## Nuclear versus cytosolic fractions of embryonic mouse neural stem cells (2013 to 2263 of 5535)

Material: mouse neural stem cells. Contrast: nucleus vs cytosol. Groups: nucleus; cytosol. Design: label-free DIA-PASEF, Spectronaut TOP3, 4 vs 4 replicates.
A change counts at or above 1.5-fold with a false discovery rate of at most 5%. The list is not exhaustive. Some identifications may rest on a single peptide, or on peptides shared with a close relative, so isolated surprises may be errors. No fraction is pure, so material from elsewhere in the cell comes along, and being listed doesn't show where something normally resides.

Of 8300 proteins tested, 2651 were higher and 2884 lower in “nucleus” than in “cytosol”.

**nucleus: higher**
gene,accession,name,fold_change,same_direction_in,q
Igsf21,Q7TNR6,Immunoglobulin superfamily member 21,4x,3/3,0.01
Abhd6,Q8R2Y0,Monoacylglycerol lipase ABHD6,4x,4/4,5e-05
Trim24,Q64127,Transcription intermediary factor 1-alpha,4x,4/4,7e-05
Bok,O35425,Bcl-2-related ovarian killer protein,4x,4/4,0.0003
Znf618,Q80YY7,Zinc finger protein 618,4x,4/4,3e-05
Tbl3,Q8C4J7,Transducin beta-like protein 3,4x,4/4,8e-06
Krr1,Q8BGA5,KRR1 small subunit processome component homolog,4x,4/4,5e-05
Sap30l,Q5SQF8,Histone deacetylase complex subunit SAP30L,4x,4/4,0.0005
Pabpn1,Q8CCS6,Polyadenylate-binding protein 2,4x,4/4,7e-06
Sf3b1,Q99NB9,Splicing factor 3B subunit 1,4x,4/4,3e-06
Ttf2,Q5NC05,Transcription termination factor 2,4x,4/4,0.0002
Sec62,Q8BU14,Translocation protein SEC62,4x,4/4,5e-05
Kirrel1,Q80W68,Kin of IRRE-like protein 1,4x,4/4,0.0001
Sf3a3,Q9D554,Splicing factor 3A subunit 3,4x,4/4,1e-05
Med27,Q9DB40,Mediator of RNA polymerase II transcription subunit 27,4x,4/4,1e-05
Gna14,P30677,Guanine nucleotide-binding protein subunit alpha-14,4x,2/2,0.0004
Pcyox1,Q9CQF9,Prenylcysteine oxidase 1,4x,4/4,0.001
Jmjd1c,Q69ZK6,Probable JmjC domain-containing histone demethylation protein 2C,4x,4/4,1e-06
Sipa1,P46062,Signal-induced proliferation-associated protein 1,4x,4/4,0.0001
Kif20b,Q80WE4,Kinesin-like protein KIF20B,4x,4/4,8e-06
Pgrmc2,Q80UU9,Membrane-associated progesterone receptor component 2,4x,4/4,0.0003
Ung,P97931,Uracil-DNA glycosylase,4x,4/4,5e-06
Fat4,Q2PZL6,Protocadherin Fat 4,4x,4/4,0.0001
Pon2,Q62086,Serum paraoxonase/arylesterase 2,4x,4/4,0.0007
Ddx5,Q61656,Probable ATP-dependent RNA helicase DDX5,4x,4/4,1e-06
Senp2,Q91ZX6,Sentrin-specific protease 2,4x,4/4,0.0002
Esyt1,Q3U7R1,Extended synaptotagmin-1,4x,4/4,0.0002
Znf518b,B2RRE4,Zinc finger protein 518B,4x,4/4,4e-05
Pcdh19,Q80TF3,Protocadherin-19,4x,4/4,7e-05
Ptdss2,Q9Z1X2,Phosphatidylserine synthase 2,4x,4/4,0.0004
Ino80c,Q8BHA0,INO80 complex subunit C,4x,4/4,0.0005
Ccdc167,Q9D162,Coiled-coil domain-containing protein 167,4x,4/4,6e-05
Atp2a2,O55143,Sarcoplasmic/endoplasmic reticulum calcium ATPase 2,4x,4/4,0.0004
Plod3,Q9R0E1,Multifunctional procollagen lysine hydroxylase and glycosyltransferase LH3,4x,4/4,3e-05
Prrx1,P63013,Paired mesoderm homeobox protein 1,3.9x,4/4,2e-05
Fech,P22315,"Ferrochelatase, mitochondrial",3.9x,4/4,8e-05
Erlin2,Q8BFZ9,Erlin-2,3.9x,4/4,0.002
Prpf19,Q99KP6,Pre-mRNA-processing factor 19,3.9x,4/4,2e-06
Sec22b,O08547,Vesicle-trafficking protein SEC22b,3.9x,4/4,0.0001
Dpm3,Q9D1Q4,Dolichol-phosphate mannosyltransferase subunit 3,3.9x,4/4,0.003
Bmi1,P25916,Polycomb complex protein BMI-1,3.9x,4/4,0.0001
Ilf2,Q9CXY6,Interleukin enhancer-binding factor 2,3.9x,4/4,6e-06
Med24,Q99K74,Mediator of RNA polymerase II transcription subunit 24,3.9x,4/4,2e-06
Ubp1,Q811S7,Upstream-binding protein 1,3.9x,4/4,2e-05
Hadha,Q8BMS1,"Trifunctional enzyme subunit alpha, mitochondrial",3.9x,4/4,3e-05
Pphln1,Q8K2H1,Periphilin-1,3.9x,4/4,0.008
Nrf1,Q9WU00,Nuclear respiratory factor 1,3.9x,4/4,5e-06
Nrde2,Q80XC6,Nuclear exosome regulator NRDE2,3.9x,4/4,5e-05
Cdc73,Q8JZM7,Parafibromin,3.9x,4/4,2e-06
Mia2,Q91ZV0,Melanoma inhibitory activity protein 2,3.9x,4/4,0.002
Ring1,O35730,E3 ubiquitin-protein ligase RING1,3.9x,4/4,7e-05
Klf12,O35738,Krueppel-like factor 12,3.9x,4/4,0.002
Ddx17,Q501J6,Probable ATP-dependent RNA helicase DDX17,3.9x,4/4,3e-05
Pias1,O88907,E3 SUMO-protein ligase PIAS1,3.9x,4/4,6e-06
Ticrr,Q8BQ33,Treslin,3.9x,4/4,2e-05
Ccdc137,Q8R0K4,Coiled-coil domain-containing protein 137,3.9x,4/4,9e-05
Polr1e,Q8K202,DNA-directed RNA polymerase I subunit RPA49,3.9x,4/4,2e-05
Mpdu1,Q9R0Q9,Mannose-P-dolichol utilization defect 1 protein,3.9x,4/4,0.004
Podxl,Q9R0M4,Podocalyxin,3.9x,4/4,2e-05
Sptlc2,P97363,Serine palmitoyltransferase 2,3.9x,4/4,0.0001
Kifc1,Q9QWT9,Kinesin-like protein KIFC1,3.9x,4/4,1e-05
Selenon,D3Z2R5,Selenoprotein N,3.9x,4/4,6e-05
Pcyox1l,Q8C7K6,Prenylcysteine oxidase 1-like,3.9x,4/4,0.002
Ints1,Q6P4S8,Integrator complex subunit 1,3.9x,4/4,2e-05
Cwc25,Q9DBF7,Pre-mRNA-splicing factor CWC25 homolog,3.9x,4/4,5e-06
Rrp15,Q9CYX7,RRP15-like protein,3.8x,4/4,3e-05
Acbd5,Q5XG73,Acyl-CoA-binding domain-containing protein 5,3.8x,4/4,2e-05
Slc3a2,P10852,Amino acid transporter heavy chain SLC3A2,3.8x,4/4,4e-05
Zdbf2,Q5SS00,DBF4-type zinc finger-containing protein 2 homolog,3.8x,4/4,2e-05
Prc1,Q99K43,Protein regulator of cytokinesis 1,3.8x,4/4,3e-06
Nos1ap,Q9D3A8,Carboxyl-terminal PDZ ligand of neuronal nitric oxide synthase protein,3.8x,4/4,1e-05
Mecr,Q9DCS3,"Enoyl-[acyl-carrier-protein] reductase, mitochondrial",3.8x,4/4,1e-05
Sox21,Q811W0,Transcription factor SOX-21,3.8x,4/4,0.0002
Ints6,Q6PCM2,Integrator complex subunit 6,3.8x,4/4,0.0002
Mmrn2,A6H6E2,Multimerin-2,3.8x,4/4,0.0009
Cdc40,Q9DC48,Pre-mRNA-processing factor 17,3.8x,4/4,8e-06
Rrp9,Q91WM3,U3 small nucleolar RNA-interacting protein 2,3.8x,4/4,2e-05
Xrcc1,Q60596,DNA repair protein XRCC1,3.8x,4/4,6e-06
Dmrt3,Q80WT2,Doublesex- and mab-3-related transcription factor 3,3.8x,4/4,8e-05
Hs6st1,Q9QYK5,Heparan-sulfate 6-O-sulfotransferase 1,3.8x,4/4,0.002
Med12,A2AGH6,Mediator of RNA polymerase II transcription subunit 12,3.8x,4/4,5e-05
Sh3pxd2b,A2AAY5,SH3 and PX domain-containing protein 2B,3.8x,4/4,3e-06
Ubac2,Q8R1K1,Ubiquitin-associated domain-containing protein 2,3.8x,4/4,3e-05
Med26,Q7TN02,Mediator of RNA polymerase II transcription subunit 26,3.8x,4/4,4e-05
Mcoln3,Q8R4F0,Mucolipin-3,3.8x,4/4,8e-05
Tmem256,Q5F285,Transmembrane protein 256,3.8x,4/4,0.02
Adar,Q99MU3,Double-stranded RNA-specific adenosine deaminase,3.8x,4/4,3e-06
Erg28,Q9ERY9,Ergosterol biosynthetic protein 28 homolog,3.8x,4/4,0.001
Sec61a2,Q9JLR1,Protein transport protein Sec61 subunit alpha isoform 2,3.8x,4/4,0.007
Znf131,Q8K3J5,Zinc finger protein 131,3.8x,4/4,0.001
Mad1l1,Q9WTX8,Mitotic spindle assembly checkpoint protein MAD1,3.8x,4/4,3e-05
Bod1l,E9Q6J5,Biorientation of chromosomes in cell division protein 1-like 1,3.8x,4/4,2e-06
Cenpa,O35216,Histone H3-like centromeric protein A,3.7x,4/4,0.0006
Med14,A2ABV5,Mediator of RNA polymerase II transcription subunit 14,3.7x,4/4,3e-05
Decr1,Q9CQ62,"2,4-dienoyl-CoA reductase [(3E)-enoyl-CoA-producing], mitochondrial",3.7x,4/4,5e-05
Mospd1,Q8VEL0,Motile sperm domain-containing protein 1,3.7x,4/4,0.009
Ints4,Q8CIM8,Integrator complex subunit 4,3.7x,4/4,0.0001
Plekha6,Q7TQG1,Pleckstrin homology domain-containing family A member 6,3.7x,4/4,6e-05
Aebp2,Q9Z248,Zinc finger protein AEBP2,3.7x,4/4,7e-06
Zhx3,Q8C0Q2,Zinc fingers and homeoboxes protein 3,3.7x,4/4,2e-05
Pnpla6,Q3TRM4,Patatin-like phospholipase domain-containing protein 6,3.7x,4/4,0.0002
Zfat,Q7TS63,Zinc finger protein ZFAT,3.7x,4/4,0.007
Chst2,Q80WV3,Carbohydrate sulfotransferase 2,3.7x,4/4,0.0006
Pwwp3a,Q6DID5,PWWP domain-containing DNA repair factor 3A,3.7x,4/4,0.0003
Pinx1,Q9CZX5,PIN2/TERF1-interacting telomerase inhibitor 1,3.7x,4/4,0.006
Alpl,P09242,"Alkaline phosphatase, tissue-nonspecific isozyme",3.7x,4/4,0.003
Smpd2,O70572,Sphingomyelin phosphodiesterase 2,3.7x,4/4,0.002
Abcd4,O89016,Lysosomal cobalamin transporter ABCD4,3.7x,2/2,0.005
Cd93,O89103,Complement component C1q receptor,3.7x,4/4,0.0006
Lama4,P97927,Laminin subunit alpha-4,3.7x,4/4,2e-05
Prr3,Q811B5,Proline-rich protein 3,3.7x,4/4,0.001
Med13,Q5SWW4,Mediator of RNA polymerase II transcription subunit 13,3.7x,4/4,1e-05
Slc27a3,O88561,Long-chain fatty acid transport protein 3,3.7x,3/3,0.0001
Ik,Q9Z1M8,Protein Red,3.7x,4/4,3e-06
Ptcd2,Q8R3K3,"Pentatricopeptide repeat-containing protein 2, mitochondrial",3.7x,4/4,9e-05
Syn1,O88935,Synapsin-1,3.7x,4/4,4e-05
Mcoln2,Q8K595,Mucolipin-2,3.7x,3/3,0.001
Sf3a2,Q62203,Splicing factor 3A subunit 2,3.7x,4/4,2e-06
Zdhhc6,Q9CPV7,Palmitoyltransferase ZDHHC6,3.7x,3/3,0.01
Snrpd2,P62317,Small nuclear ribonucleoprotein Sm D2,3.7x,4/4,1e-05
Cdh6,P97326,Cadherin-6,3.7x,4/4,9e-05
Nsmce2,Q91VT1,E3 SUMO-protein ligase NSE2,3.7x,4/4,1e-05
Eid3,Q3V124,EP300-interacting inhibitor of differentiation 3,3.7x,4/4,0.002
Epb41l5,Q8BGS1,Band 4.1-like protein 5,3.7x,4/4,2e-06
Gon4l,Q9DB00,GON-4-like protein,3.7x,4/4,5e-06
Rai1,Q61818,Retinoic acid-induced protein 1,3.7x,4/4,0.007

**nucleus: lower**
gene_name,accession,protein,fold_change,same_direction_in,q
Nudt4,Q8R2U6,Diphosphoinositol polyphosphate phosphohydrolase 2,5.7x,2/2,0.0001
Camk1,Q91YS8,Calcium/calmodulin-dependent protein kinase type 1,5.7x,4/4,5e-05
Kif21a,Q9QXL2,Kinesin-like protein KIF21A,5.7x,4/4,3e-07
Swi5,Q8K3D3,DNA repair protein SWI5 homolog,5.7x,4/4,9e-06
Fbxo21,Q8VDH1,F-box only protein 21,5.7x,4/4,9e-07
Rpl27a,P14115,Large ribosomal subunit protein uL15,5.7x,4/4,8e-07
Ubr2,Q6WKZ8,E3 ubiquitin-protein ligase UBR2,5.7x,4/4,4e-06
Guk1,Q64520,Guanylate kinase,5.7x,4/4,1e-05
Aspscr1,Q8VBT9,Tether containing UBX domain for GLUT4,5.7x,4/4,4e-06
Dph2,Q9CR25,2-(3-amino-3-carboxypropyl)histidine synthase subunit 2,5.7x,4/4,2e-05
Cars1,Q9ER72,"Cysteine--tRNA ligase, cytoplasmic",5.7x,4/4,2e-07
Bola1,Q9D8S9,BolA-like protein 1,5.7x,2/2,0.0003
Trmt1,Q3TX08,tRNA (guanine(26)-N(2))-dimethyltransferase,5.7x,3/3,9e-06
Arpin,Q9D0A3,Arpin,5.7x,2/2,4e-05
Rars1,Q9D0I9,"Arginine--tRNA ligase, cytoplasmic",5.7x,4/4,3e-07
Nrbp1,Q99J45,Nuclear receptor-binding protein,5.6x,4/4,4e-07
Ppm1a,P49443,Protein phosphatase 1A,5.6x,4/4,7e-06
Dars1,Q922B2,"Aspartate--tRNA ligase, cytoplasmic",5.6x,4/4,6e-07
Pdcd6,P12815,Programmed cell death protein 6,5.6x,4/4,7e-07
Dhx32,Q8BZS9,Putative pre-mRNA-splicing factor ATP-dependent RNA helicase DHX32,5.6x,4/4,3e-05
Paip1,Q8VE62,Polyadenylate-binding protein-interacting protein 1,5.6x,4/4,2e-06
Snx1,Q9WV80,Sorting nexin-1,5.6x,4/4,2e-07
Plaa,P27612,Phospholipase A-2-activating protein,5.6x,4/4,1e-06
Map2k4,P47809,Dual specificity mitogen-activated protein kinase kinase 4,5.6x,4/4,6e-07
Zfand6,Q9DCH6,AN1-type zinc finger protein 6,5.6x,4/4,3e-06
Psmd4,O35226,26S proteasome non-ATPase regulatory subunit 4,5.6x,4/4,2e-07
Txndc9,Q9CQ79,Thioredoxin domain-containing protein 9,5.6x,4/4,2e-07
Hspa4l,P48722,Heat shock 70 kDa protein 4L,5.6x,4/4,2e-06
Vps4a,Q8VEJ9,Vacuolar protein sorting-associated protein 4A,5.6x,4/4,9e-07
Aasdhppt,Q9CQF6,L-aminoadipate-semialdehyde dehydrogenase-phosphopantetheinyl transferase,5.6x,3/3,7e-06
Arl2,Q9D0J4,ADP-ribosylation factor-like protein 2,5.6x,4/4,1e-05
Anxa6,P14824,Annexin A6,5.6x,4/4,0.0004
Glcci1,Q8K3I9,Glucocorticoid-induced transcript 1 protein,5.6x,4/4,9e-07
Tpm4,Q6IRU2,Tropomyosin alpha-4 chain,5.6x,4/4,2e-06
Dpysl2,O08553,Dihydropyrimidinase-related protein 2,5.5x,4/4,2e-07
Pdap1,Q3UHX2,28 kDa heat- and acid-stable phosphoprotein,5.5x,4/4,3e-06
Ubqln1,Q8R317,Ubiquilin-1,5.5x,4/4,5e-05
Zfyve19,Q9DAZ9,Abscission/NoCut checkpoint regulator,5.5x,3/3,2e-05
Hpcal1,P62748,Hippocalcin-like protein 1,5.5x,4/4,3e-07
Ube2q1,Q7TSS2,Ubiquitin-conjugating enzyme E2 Q1,5.5x,4/4,4e-06
Mapkapk2,P49138,MAP kinase-activated protein kinase 2,5.5x,4/4,0.001
Ywhah,P68510,14-3-3 protein eta,5.5x,4/4,4e-07
Arpc1a,Q9R0Q6,Actin-related protein 2/3 complex subunit 1A,5.5x,4/4,2e-07
Atp6v1d,P57746,V-type proton ATPase subunit D,5.5x,4/4,4e-07
Pdcd6ip,Q9WU78,Programmed cell death 6-interacting protein,5.5x,4/4,2e-07
Ssna1,Q9JJ94,Microtubule nucleation factor SSNA1,5.5x,4/4,0.0006
Psmb2,Q9R1P3,Proteasome subunit beta type-2,5.5x,4/4,2e-07
Rad23a,P54726,UV excision repair protein RAD23 homolog A,5.5x,4/4,0.0007
Ttc4,Q8R3H9,Tetratricopeptide repeat protein 4,5.5x,4/4,1e-05
Atp6v1h,Q8BVE3,V-type proton ATPase subunit H,5.5x,4/4,2e-06
Elp5,Q99L85,Elongator complex protein 5,5.4x,4/4,6e-07
Prmt3,Q922H1,Protein arginine N-methyltransferase 3,5.4x,4/4,1e-06
Rpl28,P41105,Large ribosomal subunit protein eL28,5.4x,4/4,3e-06
Pak2,Q8CIN4,Serine/threonine-protein kinase PAK 2,5.4x,4/4,5e-06
Cand1,Q6ZQ38,Cullin-associated NEDD8-dissociated protein 1,5.4x,4/4,4e-07
Pcyt1a,P49586,Choline-phosphate cytidylyltransferase A,5.4x,4/4,6e-07
Rpl7a,P12970,Large ribosomal subunit protein eL8,5.4x,4/4,4e-07
Mapk3,Q63844,Mitogen-activated protein kinase 3,5.4x,4/4,3e-07
Kcmf1,Q80UY2,E3 ubiquitin-protein ligase KCMF1,5.4x,4/4,9e-06
Atg101,Q9D8Z6,Autophagy-related protein 101,5.4x,3/3,0.0004
Prmt6,Q6NZB1,Protein arginine N-methyltransferase 6,5.4x,2/2,9e-06
Psmb7,P70195,Proteasome subunit beta type-7,5.4x,4/4,2e-06
Ipo13,Q8K0C1,Importin-13,5.4x,4/4,1e-05
Tes,P47226,Testin,5.4x,3/3,0.003
Atp6v1c1,Q9Z1G3,V-type proton ATPase subunit C 1,5.4x,4/4,8e-07
Plpbp,Q9Z2Y8,Pyridoxal phosphate homeostasis protein,5.4x,4/4,5e-06
Nbea,Q9EPN1,Neurobeachin,5.4x,3/3,3e-06
S100a11,P50543,Protein S100-A11,5.4x,4/4,3e-05
Mettl2,Q8BMK1,tRNA N(3)-cytidine methyltransferase METTL2,5.4x,4/4,1e-05
Tars1,Q9D0R2,"Threonine--tRNA ligase 1, cytoplasmic",5.3x,4/4,2e-07
Ube3c,Q80U95,Ubiquitin-protein ligase E3C,5.3x,4/4,3e-06
Eif3f,Q9DCH4,Eukaryotic translation initiation factor 3 subunit F,5.3x,4/4,4e-07
Ywhaz,P63101,14-3-3 protein zeta/delta,5.3x,4/4,1e-06
Rps23,P62267,Small ribosomal subunit protein uS12,5.3x,4/4,2e-05
Tbcc,Q8VCN9,Tubulin-specific chaperone C,5.3x,4/4,8e-07
Cdkn1c,P49919,Cyclin-dependent kinase inhibitor 1C,5.3x,4/4,2e-06
Gnpda2,Q9CRC9,Glucosamine-6-phosphate deaminase 2,5.3x,3/3,5e-06
Atg3,Q9CPX6,Ubiquitin-like-conjugating enzyme ATG3,5.3x,4/4,3e-06
Ppp2r2d,Q925E7,Serine/threonine-protein phosphatase 2A 55 kDa regulatory subunit B delta isoform,5.3x,4/4,0.001
Trappc11,B2RXC1,Trafficking protein particle complex subunit 11,5.3x,4/4,1e-05
Qars1,Q8BML9,Glutamine--tRNA ligase,5.3x,4/4,1e-06
Scn8a,Q9WTU3,Sodium channel protein type 8 subunit alpha,5.3x,3/3,0.001
Arih1,Q9Z1K5,E3 ubiquitin-protein ligase ARIH1,5.3x,4/4,8e-07
Gstz1,Q9WVL0,Maleylacetoacetate isomerase,5.3x,4/4,4e-05
Hexa,P29416,Beta-hexosaminidase subunit alpha,5.3x,4/4,2e-07
Pithd1,Q8BWR2,PITH domain-containing protein 1,5.3x,3/3,5e-06
Zpr1,Q62384,Zinc finger protein ZPR1,5.3x,4/4,4e-07
Ipo4,Q8VI75,Importin-4,5.2x,4/4,1e-06
Gpn3,Q9D3W4,GPN-loop GTPase 3,5.2x,4/4,8e-07
Copg1,Q9QZE5,Coatomer subunit gamma-1,5.2x,4/4,2e-06
Rabep1,O35551,Rab GTPase-binding effector protein 1,5.2x,4/4,2e-06
Cbfb,Q08024,Core-binding factor subunit beta,5.2x,4/4,0.0002
Crlf3,Q9Z2L7,Cytokine receptor-like factor 3,5.2x,4/4,0.006
Tp53rkb,Q99PW4,EKC/KEOPS complex subunit Tp53rkb,5.2x,4/4,8e-07
Aldh16a1,Q571I9,Aldehyde dehydrogenase family 16 member A1,5.2x,4/4,3e-06
Mgat5b,Q765H6,"Alpha-1,6-mannosylglycoprotein 6-beta-N-acetylglucosaminyltransferase B",5.2x,4/4,0.02
Trappc2l,Q9JME7,Trafficking protein particle complex subunit 2-like protein,5.2x,4/4,2e-06
Ahsa2,Q8N9S3,Activator of 90 kDa heat shock protein ATPase homolog 2,5.2x,4/4,7e-07
Rps15a,P62245,Small ribosomal subunit protein uS8,5.2x,4/4,2e-05
Q5EBG8,Q5EBG8,Uncharacterized protein C1orf50 homolog,5.2x,3/3,0.0002
Mapk1,P63085,Mitogen-activated protein kinase 1,5.2x,4/4,8e-07
Babam2,Q8K3W0,BRISC and BRCA1-A complex member 2,5.2x,4/4,2e-06
Coro7,Q9D2V7,Coronin-7,5.2x,4/4,2e-05
Kptn,Q8VCX6,KICSTOR complex protein kaptin,5.2x,4/4,6e-06
Gemin6,Q9CX53,Gem-associated protein 6,5.2x,4/4,9e-05
Tti1,Q91V83,TELO2-interacting protein 1 homolog,5.2x,4/4,2e-06
Ak1,Q9R0Y5,Adenylate kinase isoenzyme 1,5.2x,3/3,9e-06
Tssc4,Q9JHE7,U5 small nuclear ribonucleoprotein TSSC4,5.2x,4/4,4e-06
Vps35,Q9EQH3,Vacuolar protein sorting-associated protein 35,5.1x,4/4,1e-06
Vta1,Q9CR26,Vacuolar protein sorting-associated protein VTA1 homolog,5.1x,4/4,8e-07
Rps4x,P62702,Small ribosomal subunit protein eS4,5.1x,4/4,3e-06
Dcaf15,Q6PFH3,DDB1- and CUL4-associated factor 15,5.1x,3/3,0.0006
Ttc1,Q91Z38,Tetratricopeptide repeat protein 1,5.1x,4/4,9e-06
Ctdp1,Q7TSG2,RNA polymerase II subunit A C-terminal domain phosphatase,5.1x,4/4,4e-06
Rwdd4,Q9CPR1,RWD domain-containing protein 4,5.1x,4/4,6e-06
Bzw1,Q9CQC6,eIF5-mimic protein 2,5.1x,4/4,1e-05
Adprh,P54923,ADP-ribosylhydrolase ARH1,5.1x,4/4,0.01
Tubb2a,Q7TMM9,Tubulin beta-2A chain,5.1x,4/4,4e-07
Sec23ip,Q6NZC7,SEC23-interacting protein,5.1x,4/4,5e-07
Strap,Q9Z1Z2,Serine-threonine kinase receptor-associated protein,5.1x,4/4,2e-07
Tnfaip8,Q921Z5,Tumor necrosis factor alpha-induced protein 8,5.1x,4/4,3e-05
Ube2v2,Q9D2M8,Ubiquitin-conjugating enzyme E2 variant 2,5.1x,4/4,0.0003
Pde6d,O55057,"Retinal rod rhodopsin-sensitive cGMP 3',5'-cyclic phosphodiesterase subunit delta",5.1x,4/4,1e-06
Epm2aip1,Q8VEH5,EPM2A-interacting protein 1,5.1x,4/4,4e-07
Trappc3,O55013,Trafficking protein particle complex subunit 3,5.1x,4/4,1e-06